UFC1 – Ubiquitin-fold modifier-conjugating enzyme 1 in Homo sapiens [Q9Y3C8] (entries 1 to 263 of 790)

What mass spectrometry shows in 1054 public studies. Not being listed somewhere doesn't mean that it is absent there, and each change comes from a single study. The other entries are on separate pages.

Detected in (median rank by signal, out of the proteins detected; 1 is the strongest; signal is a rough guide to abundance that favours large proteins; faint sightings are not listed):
honeycomb cyst airway: #160 of 3500 (1 study)
OPM-2 cells: #510 of 8100 (1 study)
exocrine pancreas: #440 of 5800 (2 studies, 420 to 460)
germinal vesicle oocytes: #530 of 6000 (1 study)
double-positive cells: #530 of 5800 (1 study)
lung airway cells: #310 of 1500 (1 study)
air-liquid interface bronchial epithelial cultures (Homo sapiens with Rhinovirus C): #360 of 1900 (1 study)
stratum corneum: #490 of 3500 (1 study)
NCI-H1975 cells: #790 of 7900 (1 study)
neurons: #680 of 5800 (1 study)
pancreatic stroma: #660 of 5300 (1 study)
lymphoma cell lines: #890 of 9100 (1 study)
leukemic stem/progenitor cells: #820 of 7800 (1 study)
nasal epithelium ALI culture: #610 of 4300 (1 study)
NCI-H2030 cells: #710 of 5600 (2 studies, 530 to 890)
iPSC-derived dopaminergic neurons: #920 of 8800 (1 study)
DU145 cells: #770 of 6200 (2 studies, 720 to 830)
QBI-293 cells: #850 of 7000 (1 study)
nasal epithelium ALI culture (Homo sapiens with Severe acute respiratory syndrome coronavirus 2): #680 of 4300 (1 study)
hESC-derived organoids: #880 of 7200 (1 study)
MAST109 cells: #980 of 8700 (1 study)
IMR-90 cells: #930 of 7500 (1 study)
2-cell embryo: #840 of 6100 (1 study)
Flp-In 293 cells: #950 of 7700 (1 study)
mobilized peripheral blood CD34+ cells: #1000 of 8300 (1 study)
OCI cells: #610 of 2900 (1 study)
aortic smooth muscle cells: #830 of 5300 (1 study)
melanoma tumor: #600 of 2700 (1 study)
brain endothelial cells: #1100 of 8500 (1 study)
lung adenocarcinoma cells: #870 of 5600 (3 studies, 530 to 1800)
THP-1 cells: #770 of 4400 (16 studies, middle half 690 to 1200)
kidney endothelial cells: #1100 of 8500 (1 study)
SKM-1 cells: #900 of 6000 (1 study)
lung endothelial cells: #1100 of 8500 (1 study)
LP-1 cells: #1100 of 8100 (1 study)
microglia: #1000 of 7200 (1 study)
liver endothelial cells: #1100 of 8400 (1 study)
Mast97 cells: #1100 of 8700 (1 study)
Jurkat cells: #950 of 6200 (17 studies, middle half 800 to 1500)
peripheral blood leukocytes: #780 of 4100 (1 study)
blood serum: #440 of 1300 (1 study)
endothelial colony forming cells: #1100 of 8300 (1 study)
RPMI-8226 cells: #850 of 4900 (3 studies, 790 to 1500)
prostate cancer cells: #1200 of 9600 (1 study)
cardiac endothelial cells: #1200 of 8400 (1 study)
blood outgrowth endothelial cells: #1200 of 8300 (1 study)
THP-1 cells (Homo sapiens with Semliki Forest virus): #890 of 4900 (1 study)
CD8+ CAR-T cells: #1000 of 6400 (1 study)
skin organoid epidermis: #1100 of 7100 (1 study)
HCC1937 cells: #820 of 4100 (1 study)
articular chondrocytes: #1100 of 7200 (1 study)
MFM223 and MDA-MB-231 cells: #1100 of 6900 (1 study)
Hs 578T cells: #980 of 5500 (1 study)
1321N1 cells: #1400 of 11000 (1 study)
THP-1 cells (Homo sapiens with Mycobacterium marinum): #740 of 3100 (1 study)
T cells: #740 of 3000 (3 studies, 720 to 1300)
H460 cells: #1100 of 6500 (1 study)
SK-MEL-147 cells: #1300 of 8000 (1 study)
vertebra: #1100 of 5700 (1 study)
KCNR cells: #1300 of 8700 (1 study)
ACH-3P cells: #740 of 2600 (1 study)
PL-21 cells: #1100 of 5700 (1 study)
MM6 cells: #1100 of 5900 (1 study)
22Rv1 cells: #1100 of 5600 (6 studies, 200 to 1300)
HCT-15 cells: #1100 of 5900 (2 studies, 1100 to 1200)
OVSAHO cells: #1000 of 5000 (1 study)
skull: #1100 of 5100 (1 study)
OCI-AML2 cells: #1100 of 5200 (2 studies, 970 to 1200)
MM.1S cells: #1100 of 5600 (8 studies, middle half 750 to 1300)
HEK293A cells: #1000 of 4400 (1 study)
TT cells: #1400 of 8100 (1 study)
epidermal keratinocytes: #900 of 3400 (2 studies, 700 to 1100)
PANC-1 and stellate cell co-culture: #730 of 2200 (1 study)
cultured adipocytes: #1200 of 6000 (1 study)
osteosarcoma cells: #1300 of 7100 (1 study)
aortic endothelial cells: #1200 of 6100 (2 studies, 1100 to 1400)
SK-BR-3 cells: #1200 of 5600 (3 studies, 1200 to 2300)
luminal progenitor cells: #1200 of 5800 (1 study)
neural stem cells: #1500 of 8400 (2 studies, 1400 to 1500)
pancreatic neuroendocrine neoplasm: #1300 of 7000 (1 study)
small intestine epithelium: #470 of 890 (1 study)
pancreatic ductal adenocarcinoma xenograft (Homo sapiens with Mus musculus): #850 of 2800 (1 study)
anterior lens capsule: #1200 of 5500 (1 study)
Mono-Mac-6 cells: #1300 of 6000 (1 study)
THP-1 macrophages: #1000 of 4000 (10 studies, middle half 820 to 1200)
HUVEC: #1300 of 6500 (5 studies, 1000 to 3000)
JeKo-1 cells: #1200 of 5500 (1 study)
THP-1 macrophages (Homo sapiens with Vaccinia virus): #1400 of 7200 (1 study)
pancreas: #970 of 3600 (6 studies, 860 to 2000)
chronic lymphocytic leukemia cells: #1000 of 3800 (3 studies, 470 to 1100)
SU-DIPGXIII cells: #840 of 2600 (1 study)
rectal cancer: #1000 of 4000 (1 study)
red blood cells: #500 of 930 (1 study)
prostate cancer organoids: #1400 of 7100 (1 study)
colon goblet cells: #1400 of 6800 (1 study)
OCI-AML5 cells: #1300 of 5900 (1 study)
hepatic progenitor cells: #970 of 3400 (1 study)
SeAx cells: #980 of 3500 (1 study)
blood: #980 of 3400 (1 study)
CD4+ CAR-T cells: #1200 of 5100 (1 study)
head and neck squamous cell carcinoma tumor: #1600 of 9200 (1 study)
BT-549 cells: #1400 of 7000 (3 studies, 660 to 2200)
lung tumor: #1300 of 5700 (4 studies, 1000 to 2100)
A431 cells: #1300 of 6200 (4 studies, 1100 to 4000)
Ishikawa cells: #1300 of 5400 (2 studies, 1200 to 1300)
small airway: #880 of 2600 (1 study)
LOUCY cells: #1000 of 3600 (1 study)
SK-N-BE(2)-C cells: #1200 of 4700 (1 study)
HMEC-1 cells: #1000 of 3300 (1 study)
bone marrow plasma cells: #1200 of 4900 (2 studies, 430 to 2000)
bronchoalveolar lavage fluid: #780 of 2000 (3 studies, 240 to 880)
adipose tissue mast cells: #960 of 3000 (1 study)
Panc-1 cells: #1300 of 5600 (8 studies, middle half 1100 to 1500)
DAOY cells: #1400 of 5900 (2 studies, 840 to 1900)
A2780 cells: #1500 of 7300 (3 studies, 1300 to 2500)
pancreatic islets: #1200 of 4700 (3 studies, 670 to 2000)
tumor interstitial fluid: #840 of 2200 (1 study)
low-grade serous ovarian carcinoma cell lines: #1300 of 5500 (1 study)
HEK293T cells (Homo sapiens with Severe acute respiratory syndrome coronavirus 2): #1300 of 5200 (1 study)
tear fluid: #990 of 3100 (4 studies, 440 to 1400)
T47D cells: #1200 of 4800 (7 studies, 460 to 2300)
ES-2 cells: #1300 of 4800 (1 study)
MOLM-13 cells: #1400 of 5800 (3 studies, 630 to 1700)
differentiated neurons: #1000 of 3200 (1 study)
SH-SY5Y cells: #1600 of 7500 (13 studies, middle half 1100 to 2000)
BLM cells: #1600 of 7700 (1 study)
perirhinal cortex: #1300 of 4900 (1 study)
HCC38 cells: #580 of 960 (1 study)
teratoma: #1100 of 3400 (1 study)
oocytes: #820 of 1900 (1 study)
epithelial cells: #1000 of 2900 (1 study)
iPSC-derived midbrain dopaminergic neurons: #1600 of 6800 (2 studies, 840 to 2300)
subcutaneous adipose tissue: #1300 of 4800 (2 studies, 1200 to 1400)
PC-3 cells: #1500 of 6600 (8 studies, middle half 1400 to 2000)
Huh1 cells: #1500 of 5900 (2 studies, 640 to 2300)
colon organoids: #1600 of 7500 (1 study)
UT-7 cells: #1500 of 5900 (1 study)
Huh7 xenograft tumor (Homo sapiens with Mus musculus): #1300 of 4400 (1 study)
memory T cells: #1400 of 5500 (1 study)
pancreatic tumor: #1400 of 5100 (4 studies, 1200 to 1700)
Ewing sarcoma cells: #1600 of 7300 (1 study)
OECM-1 cells: #1600 of 6700 (1 study)
organotypic epidermis: #1600 of 6700 (1 study)
skin-derived mast cells: #1200 of 4100 (1 study)
Ramos cells: #1300 of 4500 (5 studies, 460 to 1800)
patient-derived tumoroids: #1600 of 6600 (1 study)
osteoblasts: #1600 of 7100 (1 study)
bone marrow mesenchymal stem cells: #1200 of 4000 (3 studies, 980 to 2300)
melanoma: #1700 of 7300 (3 studies, 1300 to 3200)
monocyte-derived macrophages: #1500 of 5700 (7 studies, 970 to 2200)
patient-derived glioblastoma cells: #1200 of 4100 (1 study)
brain: #1300 of 4700 (5 studies, 1000 to 2500)
mammary xenograft tumor (Homo sapiens with Mus musculus): #1800 of 8100 (1 study)
HL-60 cells: #1500 of 5500 (4 studies, 290 to 3200)
HUVEC-CS cells: #1500 of 5900 (1 study)
RS4;11 cells: #1500 of 5800 (1 study)
Merkel cell carcinoma xenograft tumor (Homo sapiens with Mus musculus): #2100 of 11000 (1 study)
blood neutrophils: #1200 of 3900 (8 studies, middle half 760 to 1500)
entorhinal cortex: #1400 of 4800 (1 study)
EOL-1 cells: #1500 of 5900 (1 study)
MV4-11 cells: #1600 of 6300 (6 studies, 1000 to 1700)
naive T cells: #1500 of 5400 (1 study)
RKO cells: #1500 of 5600 (8 studies, middle half 1200 to 2700)
ME-1 cells: #1500 of 5800 (1 study)
HEK293 cells: #1600 of 6000 (42 studies, middle half 1300 to 2100)
upper respiratory tract swabs (Homo sapiens with Severe acute respiratory syndrome coronavirus 2): #710 of 1200 (1 study)
SIG-M5 cells: #1600 of 5800 (1 study)
HEK293T cells: #1500 of 5500 (40 studies, middle half 1300 to 2500)
RCC4 cells: #1600 of 6300 (1 study)
SD-1 cells: #1600 of 5700 (1 study)
hematopoietic stem cells: #1200 of 3500 (1 study)
bone marrow: #1300 of 3800 (2 studies, 720 to 1900)
JHOC-5 cells: #1700 of 6900 (2 studies, 1200 to 2200)
skin mast cells: #1100 of 2900 (1 study)
HEL92.1.7 cells: #1600 of 5800 (1 study)
peripheral blood mononuclear cells: #1600 of 6100 (4 studies, 710 to 2500)
NUGC-4 cells: #1000 of 2300 (1 study)
OV81.2 cells: #1800 of 7200 (1 study)
glioblastoma cells: #1700 of 6800 (4 studies, 790 to 3200)
SK-MEL-28 cells: #1800 of 7000 (2 studies, 1700 to 1800)
cultured cancer cells: #1900 of 8300 (1 study)
KMS-34 cells: #1400 of 4700 (1 study)
transplanted colon organoids: #1500 of 4700 (1 study)
HEK293 Flp-In cells: #1900 of 8400 (1 study)
dorsolateral prefrontal cortex: #1100 of 2800 (1 study)
jejunal enteroids: #1800 of 6700 (1 study)
ovarian tumor: #1800 of 7300 (3 studies, 1800 to 2100)
BT-474 cells: #1600 of 5800 (4 studies, 450 to 2200)
breast tumor: #1400 of 4100 (7 studies, 360 to 1900)
CD34+ hematopoietic stem/progenitor cells: #1800 of 7000 (1 study)
NIH:OVCAR-3 cells: #1500 of 4900 (1 study)
LPS141 cells: #1800 of 6600 (1 study)
hepatocyte-like cells: #1200 of 3300 (1 study)
K562 cells: #1700 of 5900 (21 studies, middle half 1300 to 2600)
platelets: #1300 of 3300 (6 studies, 720 to 1700)
SKOV3-IP1 cells: #1700 of 6300 (1 study)
NCI-H1650 cells: #1300 of 3300 (1 study)
brain microvascular endothelial cells: #1500 of 4900 (5 studies, 1200 to 2200)
KURAMOCHI cells: #1600 of 5100 (1 study)
neural progenitor cells: #1900 of 7300 (3 studies, 720 to 2000)
circulating osteoprogenitor cells: #1200 of 2900 (1 study)
medulloblastoma tumor: #2000 of 8300 (1 study)
RD cells: #2000 of 7700 (2 studies, 1400 to 2500)
SW620 cells: #1800 of 6500 (5 studies, 1400 to 2000)
Caki-1 cells: #1300 of 3400 (1 study)
WM-266-4 cells: #1100 of 2500 (1 study)
esophageal epithelium: #1100 of 2500 (1 study)
sputum: #940 of 1800 (2 studies, 480 to 1400)
nasal secretions: #830 of 1400 (1 study)
liver metastasis: #1900 of 7000 (1 study)
OCI-AML3 cells: #1500 of 4300 (3 studies, 1300 to 1600)
esophagus: #1500 of 4600 (4 studies, 1200 to 1900)
NCI-H23 cells: #1700 of 6100 (2 studies, 1500 to 2000)
PLB-985 cells: #1700 of 5900 (1 study)
CD4+CCR6+ T cells: #1600 of 5000 (1 study)
H441 cells: #2000 of 7700 (2 studies, 1900 to 2100)
WM239A cells: #1900 of 7200 (1 study)
induced regulatory T cells: #1300 of 3500 (1 study)
KARPAS-45 cells: #1300 of 3400 (1 study)
keratinocytes: #1500 of 4600 (2 studies, 1500 to 1600)
PEER cells: #1300 of 3400 (1 study)
activated CD4+ T cells: #1300 of 3400 (1 study)
white matter: #1300 of 3100 (2 studies, 1200 to 1300)
SK-MEL-2 cells: #1900 of 6600 (1 study)
mesenchymal stem cells: #1800 of 6300 (3 studies, 1800 to 1900)
KG-1a cells: #1800 of 6000 (1 study)
NBL-S cells: #1400 of 3900 (1 study)
SK-OV-3 cells: #1600 of 4800 (3 studies, 1000 to 3000)
iPSC-derived microglia: #1900 of 6500 (3 studies, 840 to 3700)
thrombus: #1100 of 2300 (1 study)
distal colon: #920 of 1600 (1 study)
aortic valve: #1400 of 3800 (1 study)
carotid artery: #1100 of 2200 (1 study)
IGROV1 cells: #1700 of 5200 (1 study)
AMO-1 cells: #1500 of 3900 (2 studies, 720 to 2200)
EBC-1 cells: #1700 of 5000 (2 studies, 1300 to 2000)
MUTZ-3 cells: #1500 of 4200 (1 study)
Calu-3 cells: #2000 of 7400 (2 studies, 1400 to 2700)
MDA-MB-468 cells: #1800 of 5600 (5 studies, 1300 to 2600)
SUP-T1 cells: #1300 of 3100 (1 study)
A549-ACE2 cells (Homo sapiens with Severe acute respiratory syndrome-related coronavirus): #1800 of 5700 (1 study)
iPSC-derived cardiomyocytes: #1900 of 6200 (5 studies, 1300 to 3300)
SNU-C5 cells (Homo sapiens with Escherichia coli): #2300 of 9100 (1 study)
SaOS-2 cells: #1700 of 5400 (2 studies, 1500 to 2000)
colon: #1600 of 4400 (5 studies, 1500 to 2100)
blood platelets: #1200 of 2600 (4 studies, 740 to 1900)
AGS cells: #1700 of 5300 (3 studies, 1300 to 1800)
primary hepatocytes: #1700 of 5400 (2 studies, 1700 to 1800)
CCRF-CEM cells: #1400 of 3600 (1 study)
blastocyst: #1800 of 5800 (1 study)
ovary: #1400 of 3600 (2 studies, 1300 to 1600)
NCI-H660 cells: #2300 of 9500 (1 study)
CA1 region of hippocampus: #1700 of 5300 (1 study)
hippocampus: #1600 of 4200 (3 studies, 1200 to 1600)
A549-ACE2 cells: #1800 of 5700 (3 studies, 1600 to 4200)
MOLT-16 cells: #1400 of 3400 (1 study)
BeWo b30 cells: #1500 of 4000 (1 study)
Capan-2 cells: #1200 of 2400 (3 studies, 1100 to 2300)
KGN cells: #1500 of 4100 (3 studies, 1400 to 2200)
stem cell-derived islets: #1700 of 4700 (1 study)
SNU-C5 cells: #2200 of 8000 (1 study)
lung: #1800 of 5300 (6 studies, 1000 to 2500)
A549-ACE2 cells (Homo sapiens with Severe acute respiratory syndrome coronavirus 2): #1800 of 5700 (3 studies, 1600 to 4100)